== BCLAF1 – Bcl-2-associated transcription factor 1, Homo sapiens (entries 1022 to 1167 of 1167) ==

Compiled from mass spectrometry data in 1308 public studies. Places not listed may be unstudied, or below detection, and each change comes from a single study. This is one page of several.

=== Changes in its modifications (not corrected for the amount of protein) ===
* S287 phosphorylation (Q9NYF8): 24 h after ionizing irradiation vs not irradiated, scrambled shRNA — human ACHN kidney cancer cells with scrambled shRNA — 16× lower (n=4)
* S287 phosphorylation (Q9NYF8): 10% serum (10 min) vs untreated — human ML-1 cells — 82× higher (n=4)
* S287 phosphorylation (Q9NYF8): 2 µM rosiglitazone vs solvent control — differentiated human SGBS adipocytes at day 12 — 2.7× lower (n=4)
* S290 phosphorylation (Q9NYF8): cisplatin for 24 h vs untreated, V5 control cells — human OVCAR5 ovarian cancer cells — 1.8× higher (n=4)
* S290 phosphorylation (Q9NYF8): cisplatin for 24 h vs untreated, V5-CT45 cells — human OVCAR5 ovarian cancer cells — 2.3× higher (n=4)
* S290 phosphorylation (Q9NYF8): pancreatic tumor vs non-tumor tissue — human pancreatic tissue — 3.4× higher (n=15)
* S290 phosphorylation (Q9NYF8): USP7 inhibitor (4 h) vs untreated — human retinal pigment epithelial cells — 1.3× lower (n=2)
* S290 phosphorylation (Q9NYF8): differentiated adipocytes (solvent) vs preadipocytes — differentiated human SGBS adipocytes at day 12 vs human SGBS preadipocytes — 1.6× lower (n=4)
* S315 phosphorylation (Q9NYF8): 30 min anti-IgM stimulation vs unstimulated, both with DMSO solvent — human BL-2 Burkitt lymphoma cells — 1.3× lower (n=2)
* S315 phosphorylation (Q9NYF8): vvDD-IL2 vaccinia virus infection vs mock — human PANC-1 pancreatic carcinoma cells — 1.5× higher (n=4)
* S315 phosphorylation (Q9NYF8): USP7 inhibitor (2 h) vs untreated — human retinal pigment epithelial cells — 1.3× higher (n=3)
* S315 phosphorylation (Q9NYF8): USP7 inhibitor (4 h) vs untreated — human retinal pigment epithelial cells — 1.5× higher (n=2)
* S315 phosphorylation (Q9NYF8): okadaic acid vs untreated — human retinal pigment epithelial cells — 2.4× higher (n=3)
* S315 phosphorylation (Q9NYF8): 8 days vs 0 min of differentiation — human pluripotent stem cells differentiating into cerebral organoids — 1.5× higher (n=4)
* S345 phosphorylation (Q9NYF8): Salmonella infection for 2 h vs 30 min — human HCT116 cells — 1.6× higher (n=3)
* S345 phosphorylation (Q9NYF8): 4 days vs 0 min of differentiation — human pluripotent stem cells differentiating into cerebral organoids — 1.6× higher (n=4)
* S345 phosphorylation (Q9NYF8): 8 days vs 0 min of differentiation — human pluripotent stem cells differentiating into cerebral organoids — 1.8× higher (n=4)
* S385 phosphorylation (Q9NYF8): calcium ionophore-derived EVs (30 min) vs PBS — human HMEC-1 microvascular endothelial cells — 1.9× lower (n=3)
* S385 phosphorylation (Q9NYF8): cisplatin for 24 h vs untreated, V5-CT45 cells — human OVCAR5 ovarian cancer cells — 2.5× lower (n=4)
* S385 phosphorylation (Q9NYF8): okadaic acid vs untreated — human retinal pigment epithelial cells — 1.4× lower (n=3)
* S385 phosphorylation (Q9NYF8): MRTX1257 (72 h) vs DMSO — human SW837 colorectal cancer cells — 2.6× lower (n=4)
* S385 phosphorylation (Q9NYF8): 10 µM ALGERNON (72 h) vs untreated — human U251 glioblastoma cells — 2.1× lower (n=4)
* S389 phosphorylation (Q9NYF8): ionizing irradiation vs untreated, urea lysis — human U2OS osteosarcoma cells — 1.7× lower (n=3)
* S397 phosphorylation (Q9NYF8): CT45 siRNA vs control siRNA, carboplatin — human 59M ovarian cancer cells — 3.6× lower (n=4)
* S397 phosphorylation (Q9NYF8): mavacamten vs DMSO control — human cardiac organoids derived from pluripotent stem cells in culture — quantified only in Mavacamten (n=4)
* S397 phosphorylation (Q9NYF8): osimertinib-resistant AZR4 vs sensitive parental, both treated with 50 nM osimertinib for 1 h — human H1975 lung adenocarcinoma cells — 1.5× higher (n=3)
* S397 phosphorylation (Q9NYF8): osimertinib-resistant AZR4 vs sensitive parental, both DMSO-treated — human H1975 lung adenocarcinoma cells — 1.7× higher (n=3)
* S397 phosphorylation (Q9NYF8): Salmonella infection (2 h) vs uninfected — human HCT116 cells — 1.5× higher (n=3)
* S397 phosphorylation (Q9NYF8): okadaic acid vs untreated — human retinal pigment epithelial cells — 1.7× lower (n=3)
* S397 phosphorylation (Q9NYF8): LB-100 (4 µM, 12 h) vs untreated — human SW-480 colorectal adenocarcinoma cells — 1.5× lower (n=4)
* S397 phosphorylation (Q9NYF8): MRTX1257 (72 h) vs DMSO — human SW837 colorectal cancer cells — 1.9× lower (n=4)
* S397 phosphorylation (Q9NYF8): longdaysin (10 µM, 48 h) vs DMSO — human U2OS cells — 2.1× lower (n=3)
* S414 phosphorylation (Q9NYF8): 10% serum (10 min) vs untreated — human MIA PaCa-2 cells — 35× higher (n=4)
* S414 phosphorylation (Q9NYF8): USP7 inhibitor (4 h) vs untreated — human retinal pigment epithelial cells — 1.9× higher (n=2)
* S414 phosphorylation (Q9NYF8): okadaic acid vs untreated — human retinal pigment epithelial cells — 1.4× higher (n=3)
* S414 phosphorylation (Q9NYF8): DYRK1B-SFB overexpression (doxycycline, 36 h) vs DYRK1B control line — human RPE1 epithelial cells — 1.5× higher (n=2)
* S414 phosphorylation (Q9NYF8): DYRK1A(WT)-SFB overexpression vs parental — human RPE-1 retinal pigment epithelial cells — 1.4× lower (n=4)
* S414 phosphorylation (Q9NYF8): kinase-dead DYRK1A(K188R)-SFB vs wild-type DYRK1A-SFB overexpression — human RPE-1 retinal pigment epithelial cells — 1.4× higher (n=4)
* S427 phosphorylation (Q9NYF8): copanlisib plus subasumstat (24 h) vs vehicle control (24 h) — human pancreatic ductal adenocarcinoma cells — 1.9× higher (n=3)
* S450 phosphorylation (Q9NYF8): okadaic acid vs untreated — human retinal pigment epithelial cells — 4.9× higher (n=3)
* S450 phosphorylation (Q9NYF8): LB-100 (4 µM, 12 h) vs untreated — human SW-480 colorectal adenocarcinoma cells — 4.3× higher (n=4)
* S472 phosphorylation (Q9NYF8): 30 min anti-IgM stimulation vs unstimulated, both with DMSO solvent — human BL-2 Burkitt lymphoma cells — 1.4× lower (n=2)
* S472 phosphorylation (Q9NYF8): rapamycin vs DMSO, both with anti-IgM — human BL-2 Burkitt lymphoma cells — 1.7× higher (n=2)
* S48 phosphorylation (Q9NYF8): vvDD-IL2 vaccinia virus infection vs mock — human PANC-1 pancreatic carcinoma cells — 1.6× higher (n=4)
* S485 phosphorylation (Q9NYF8): 8 days vs 0 min of differentiation — human pluripotent stem cells differentiating into cerebral organoids — 2.2× higher (n=4)
* S496 phosphorylation (Q9NYF8): calcium ionophore-derived EVs (30 min) vs PBS — human HMEC-1 microvascular endothelial cells — 1.5× lower (n=3)
* S496 phosphorylation (Q9NYF8): okadaic acid vs untreated — human retinal pigment epithelial cells — 1.5× lower (n=3)
* S496 phosphorylation (Q9NYF8): kinase-dead DYRK1A(K188R)-SFB vs wild-type DYRK1A-SFB overexpression — human RPE-1 retinal pigment epithelial cells — 1.4× lower (n=4)
* S496 phosphorylation (Q9NYF8): 4 days vs 0 min of differentiation — human pluripotent stem cells differentiating into cerebral organoids — 1.3× higher (n=4)
* S512 phosphorylation (Q9NYF8): cisplatin for 24 h vs untreated, V5 control cells — human OVCAR5 ovarian cancer cells — 1.8× lower (n=4)
* S512 phosphorylation (Q9NYF8): cisplatin for 24 h vs untreated, V5-CT45 cells — human OVCAR5 ovarian cancer cells — 2.2× lower (n=4)
* S512 phosphorylation (Q9NYF8): okadaic acid vs untreated — human retinal pigment epithelial cells — 1.5× lower (n=3)
* S512 phosphorylation (Q9NYF8): 2 µM rosiglitazone vs solvent control — differentiated human SGBS adipocytes at day 12 — 8.9× higher (n=4)
* S512 phosphorylation (Q9NYF8): 4 days vs 0 min of differentiation — human pluripotent stem cells differentiating into cerebral organoids — 1.3× higher (n=4)
* S512 phosphorylation (Q9NYF8): LB-100 (4 µM, 12 h) vs untreated — human SW-480 colorectal adenocarcinoma cells — 1.5× lower (n=4)
* S512 phosphorylation (Q9NYF8): MRTX1257 (72 h) vs DMSO — human SW837 colorectal cancer cells — 1.5× lower (n=4)
* S525 phosphorylation (Q9NYF8): Salmonella infection for 2 h vs 30 min — human HCT116 cells — 1.6× higher (n=3)
* S525 phosphorylation (Q9NYF8): USP7 inhibitor (2 h) vs untreated — human retinal pigment epithelial cells — 1.9× higher (n=3)
* S525 phosphorylation (Q9NYF8): USP7 inhibitor (4 h) vs untreated — human retinal pigment epithelial cells — 5.3× higher (n=2)
* S525 phosphorylation (Q9NYF8): okadaic acid vs untreated — human retinal pigment epithelial cells — 1.6× higher (n=3)
* S531 phosphorylation (Q9NYF8): hypoxia and glucose deprivation vs normoxia and glucose-replete — human 5637 bladder cancer cells — 1.9× higher (n=3)
* S531 phosphorylation (Q9NYF8): CT45 siRNA vs control siRNA, carboplatin — human 59M ovarian cancer cells — 2.7× lower (n=4)
* S531 phosphorylation (Q9NYF8): activation for 6 h vs unstimulated — human Jurkat T cells — 1.6× higher (n=3)
* S531 phosphorylation (Q9NYF8): differentiated adipocytes (solvent) vs preadipocytes — differentiated human SGBS adipocytes at day 12 vs human SGBS preadipocytes — 22× lower (n=4)
* S564 phosphorylation (Q9NYF8): 30 min anti-IgM stimulation vs unstimulated, both with DMSO solvent — human BL-2 Burkitt lymphoma cells — 1.8× lower (n=2)
* S564 phosphorylation (Q9NYF8): Salmonella infection (30 min) vs uninfected — human HCT116 cells — 1.7× lower (n=3)
* S578 phosphorylation (Q9NYF8): 30 min anti-IgM stimulation vs unstimulated, both with DMSO solvent — human BL-2 Burkitt lymphoma cells — 2.3× lower (n=2)
* S578 phosphorylation (Q9NYF8): Salmonella infection (30 min) vs uninfected — human HCT116 cells — 1.7× lower (n=3)
* S578 phosphorylation (Q9NYF8): Salmonella infection (2 h) vs uninfected — human HCT116 cells — 2.8× lower (n=3)
* S578 phosphorylation (Q9NYF8): Salmonella infection for 2 h vs 30 min — human HCT116 cells — 1.8× lower (n=3)
* S602 phosphorylation (Q9NYF8): 10% serum (10 min) vs untreated — human HepG2 cells — 8× higher (n=4)
* S648 phosphorylation (Q9NYF8): activation for 6 h vs unstimulated — human Jurkat T cells — 1.8× higher (n=3)
* S648 phosphorylation (Q9NYF8): MRTX1257 (24 h) vs DMSO — human MIA PaCa-2 pancreatic cancer cells — 1.4× higher (n=4)
* S648 phosphorylation (Q9NYF8): okadaic acid vs untreated — human retinal pigment epithelial cells — 1.5× lower (n=3)
* S648 phosphorylation (Q9NYF8): kinase-dead DYRK1A(K188R)-SFB vs wild-type DYRK1A-SFB overexpression — human RPE-1 retinal pigment epithelial cells — 1.4× lower (n=4)
* S658 phosphorylation (Q9NYF8): z-VAD-FMK added to carfilzomib vs carfilzomib alone — human MM.1S multiple myeloma cells — 1.6× lower (n=3)
* S658 phosphorylation (Q9NYF8): cisplatin for 24 h vs untreated, V5-CT45 cells — human OVCAR5 ovarian cancer cells — 1.8× lower (n=4)
* S658 phosphorylation (Q9NYF8): 2 µM rosiglitazone vs solvent control — differentiated human SGBS adipocytes at day 12 — 3.3× higher (n=4)
* S658 phosphorylation (Q9NYF8): differentiated adipocytes (solvent) vs preadipocytes — differentiated human SGBS adipocytes at day 12 vs human SGBS preadipocytes — 21× lower (n=4)
* S658 phosphorylation (Q9NYF8): 4 days vs 0 min of differentiation — human pluripotent stem cells differentiating into cerebral organoids — 1.3× higher (n=4)
* S658 phosphorylation (Q9NYF8): hypoxia and glucose deprivation vs normoxia and glucose-replete — human T24 bladder cancer cells — 1.6× higher (n=3)
* S658 and/or T661 phosphorylation (Q9NYF8): doxycycline-induced KRAS G12D vs vehicle — human iPSC-derived alveolar epithelial type 2 cells carrying doxycycline-inducible KRAS G12D — 1.7× lower (n=4)
* S660 phosphorylation (Q9NYF8): 2 µM rosiglitazone vs solvent control — differentiated human SGBS adipocytes at day 12 — 6.3× higher (n=4)
* S660 phosphorylation (Q9NYF8): differentiated adipocytes (solvent) vs preadipocytes — differentiated human SGBS adipocytes at day 12 vs human SGBS preadipocytes — 26× lower (n=4)
* S690 phosphorylation (Q9NYF8): activation for 6 h vs unstimulated — human Jurkat T cells — 1.9× higher (n=3)
* S690 phosphorylation (Q9NYF8): DYRK1B-SFB overexpression (doxycycline, 36 h) vs DYRK1B control line — human RPE1 epithelial cells — 2.3× higher (n=2)
* S690 phosphorylation (Q9NYF8): DYRK1A(WT)-SFB overexpression vs parental — human RPE-1 retinal pigment epithelial cells — 1.7× higher (n=4)
* S690 phosphorylation (Q9NYF8): kinase-dead DYRK1A(K188R)-SFB vs wild-type DYRK1A-SFB overexpression — human RPE-1 retinal pigment epithelial cells — 2.1× lower (n=4)
* S711 phosphorylation (Q9NYF8): vvDD-IL2 vaccinia virus infection vs mock — human PANC-1 pancreatic carcinoma cells — 1.3× higher (n=4)
* S714 phosphorylation (Q9NYF8): rapamycin vs DMSO, both with anti-IgM — human BL-2 Burkitt lymphoma cells — 1.6× higher (n=2)
* S714 phosphorylation (Q9NYF8): 4 days vs 0 min of differentiation — human pluripotent stem cells differentiating into cerebral organoids — 1.4× higher (n=4)
* S749 phosphorylation (Q9NYF8): vvDD-IL2 vaccinia virus infection vs mock — human PANC-1 pancreatic carcinoma cells — 1.4× higher (n=4)
* S753 phosphorylation (Q9NYF8): PIM3 overexpression vs control — human liver cancer cells — 3.6× lower (n=3)
* S753 phosphorylation (Q9NYF8): cisplatin for 24 h vs untreated, V5 control cells — human OVCAR5 ovarian cancer cells — quantified only in V5 cisplatin 24h (n=4)
* S753 phosphorylation (Q9NYF8): cisplatin for 24 h vs untreated, V5-CT45 cells — human OVCAR5 ovarian cancer cells — 2.2× higher (n=4)
* S753 phosphorylation (Q9NYF8): vvDD-IL2 vaccinia virus infection vs mock — human PANC-1 pancreatic carcinoma cells — 1.5× lower (n=4)
* S753 phosphorylation (Q9NYF8): okadaic acid vs untreated — human retinal pigment epithelial cells — 3.4× higher (n=3)
* S755 phosphorylation (Q9NYF8): vvDD-IL2 vaccinia virus infection vs mock — human PANC-1 pancreatic carcinoma cells — 1.4× lower (n=4)
* S757 phosphorylation (Q9NYF8): cisplatin for 24 h vs untreated, V5-CT45 cells — human OVCAR5 ovarian cancer cells — quantified only in CT45 cisplatin 24h (n=4)
* S757 phosphorylation (Q9NYF8): vvDD-IL2 vaccinia virus infection vs mock — human PANC-1 pancreatic carcinoma cells — 1.6× lower (n=4)
* S757 phosphorylation (Q9NYF8): copanlisib plus subasumstat (24 h) vs vehicle control (24 h) — human pancreatic ductal adenocarcinoma cells — 2.4× lower (n=3)
* S757 phosphorylation (Q9NYF8): USP7 inhibitor (2 h) vs untreated — human retinal pigment epithelial cells — 2.1× lower (n=3)
* S757 phosphorylation (Q9NYF8): USP7 inhibitor (4 h) vs untreated — human retinal pigment epithelial cells — 2.2× lower (n=2)
* S757 phosphorylation (Q9NYF8): okadaic acid vs untreated — human retinal pigment epithelial cells — 3.2× lower (n=3)
* S760 phosphorylation (Q9NYF8): 8 days vs 0 min of differentiation — human pluripotent stem cells differentiating into cerebral organoids — 1.5× lower (n=4)
* S763 phosphorylation (Q9NYF8): additional 10% serum (10 min) vs untreated — human SU-DHL-4 cells — 13× lower (n=4)
* T190 phosphorylation (Q9NYF8): MRTX1257 (24 h) vs DMSO — human MIA PaCa-2 pancreatic cancer cells — 3.1× higher (n=4)
* T257 phosphorylation (Q9NYF8): monkeypox virus infection (24 h) vs mock — human foreskin fibroblast HFF-1 cells — 2.7× lower (n=5)
* T257 phosphorylation (Q9NYF8): activation for 6 h vs unstimulated — human Jurkat T cells — 1.7× higher (n=3)
* T257 phosphorylation (Q9NYF8): 2 µM rosiglitazone vs solvent control — differentiated human SGBS adipocytes at day 12 — 1.7× lower (n=4)
* T257 phosphorylation (Q9NYF8): differentiated adipocytes (solvent) vs preadipocytes — differentiated human SGBS adipocytes at day 12 vs human SGBS preadipocytes — 1.9× higher (n=4)
* T341 phosphorylation (Q9NYF8): brigatinib (2.5 µM, 24 h) vs untreated — human OVCAR-8 ovarian cancer cells — 1.5× lower (n=3)
* T341 phosphorylation (Q9NYF8): kinase-dead DYRK1A(K188R)-SFB vs wild-type DYRK1A-SFB overexpression — human RPE-1 retinal pigment epithelial cells — 1.4× lower (n=4)
* T355 phosphorylation (Q9NYF8): 30 min anti-IgM stimulation vs unstimulated, both with DMSO solvent — human BL-2 Burkitt lymphoma cells — 1.4× lower (n=2)
* T355 phosphorylation (Q9NYF8): Salmonella infection (2 h) vs uninfected — human HCT116 cells — 1.5× higher (n=3)
* T355 phosphorylation (Q9NYF8): Salmonella infection for 2 h vs 30 min — human HCT116 cells — 1.9× higher (n=3)
* T355 phosphorylation (Q9NYF8): USP7 inhibitor (2 h) vs untreated — human retinal pigment epithelial cells — 1.9× higher (n=3)
* T355 phosphorylation (Q9NYF8): USP7 inhibitor (4 h) vs untreated — human retinal pigment epithelial cells — 5.2× higher (n=2)
* T355 phosphorylation (Q9NYF8): okadaic acid vs untreated — human retinal pigment epithelial cells — 2.7× higher (n=3)
* T355 phosphorylation (Q9NYF8): 8 days vs 0 min of differentiation — human pluripotent stem cells differentiating into cerebral organoids — 2.1× higher (n=4)
* T402 phosphorylation (Q9NYF8): hypoxia and glucose deprivation vs normoxia and glucose-replete — human 5637 bladder cancer cells — 1.7× higher (n=3)
* T402 phosphorylation (Q9NYF8): 4 days vs 0 min of differentiation — human pluripotent stem cells differentiating into cerebral organoids — 1.5× higher (n=4)
* T402 phosphorylation (Q9NYF8): MRTX1257 (24 h) vs DMSO — human SW837 colorectal cancer cells — 1.3× higher (n=4)
* T402 phosphorylation (Q9NYF8): MRTX1257 (72 h) vs DMSO — human SW837 colorectal cancer cells — 2.4× higher (n=4)
* T402 phosphorylation (Q9NYF8): hypoxia and glucose deprivation vs normoxia and glucose-replete — human T24 bladder cancer cells — 2.1× higher (n=3)
* T431 phosphorylation (Q9NYF8): 10% serum (10 min) vs untreated — human cardiac myocytes (HCM) in culture — 2.3× higher (n=4)
* T473 phosphorylation (Q9NYF8): 10% serum (10 min) vs untreated — human ML-1 cells — 11× higher (n=4)
* T494 phosphorylation (Q9NYF8): 2 µM rosiglitazone vs solvent control — differentiated human SGBS adipocytes at day 12 — 2.9× higher (n=4)
* T494 phosphorylation (Q9NYF8): differentiated adipocytes (solvent) vs preadipocytes — differentiated human SGBS adipocytes at day 12 vs human SGBS preadipocytes — 3.7× lower (n=4)
* T661 phosphorylation (Q9NYF8): cisplatin for 24 h vs untreated, V5 control cells — human OVCAR5 ovarian cancer cells — 1.8× higher (n=4)
* T661 phosphorylation (Q9NYF8): copanlisib (24 h) vs vehicle control (24 h) — human pancreatic ductal adenocarcinoma cells — 1.8× lower (n=3)
* T840 phosphorylation (Q9NYF8): MRTX1257 (24 h) vs DMSO — human NCI-H358 lung cancer cells — 1.6× lower (n=4)
* T840 phosphorylation (Q9NYF8): calcium ionophore-derived EVs (30 min) vs PBS — human HMEC-1 microvascular endothelial cells — 1.9× lower (n=3)
* T840 phosphorylation (Q9NYF8): MRTX1257 (24 h) vs DMSO — human MIA PaCa-2 pancreatic cancer cells — 2.3× lower (n=4)
* T840 phosphorylation (Q9NYF8): okadaic acid vs untreated — human retinal pigment epithelial cells — 1.8× higher (n=3)
* T840 phosphorylation (Q9NYF8): 4 days vs 0 min of differentiation — human pluripotent stem cells differentiating into cerebral organoids — 1.4× lower (n=4)
* T840 phosphorylation (Q9NYF8): 8 days vs 0 min of differentiation — human pluripotent stem cells differentiating into cerebral organoids — 1.7× lower (n=4)
* T840 phosphorylation (Q9NYF8): ionizing irradiation vs untreated, RNA-Bee lysis — human U2OS osteosarcoma cells — 2× lower (n=3)
* Y219 phosphorylation (Q9NYF8): 10% serum (10 min) vs untreated — human BT-474 cells — 1.9× lower (n=4)
* Y219 phosphorylation (Q9NYF8): 10% serum (10 min) vs untreated — human DLD-1 cells — 2.5× lower (n=4)
* Y284 phosphorylation (Q9NYF8): hypoxia and glucose deprivation vs normoxia and glucose-replete — human 5637 bladder cancer cells — 1.7× higher (n=3)
* Y284 phosphorylation (Q9NYF8): 24 h after ionizing irradiation vs not irradiated, scrambled shRNA — human ACHN kidney cancer cells with scrambled shRNA — 48× lower (n=4)
* Y284 phosphorylation (Q9NYF8): M2a (M-CSF, then IL-4 and IL-13) vs M1 (GM-CSF, then LPS and IFN-γ) — primary human monocyte-derived macrophages differentiated in vitro from blood CD14+ monocytes — 19× lower (n=4)
* Y284 phosphorylation (Q9NYF8): 2 µM rosiglitazone vs solvent control — differentiated human SGBS adipocytes at day 12 — 1.7× higher (n=4)
* Y284 phosphorylation (Q9NYF8): differentiated adipocytes (solvent) vs preadipocytes — differentiated human SGBS adipocytes at day 12 vs human SGBS preadipocytes — 1.9× lower (n=4)
* Y383 phosphorylation (Q9NYF8): MRTX1257 (72 h) vs DMSO — human SW837 colorectal cancer cells — 2.2× lower (n=4)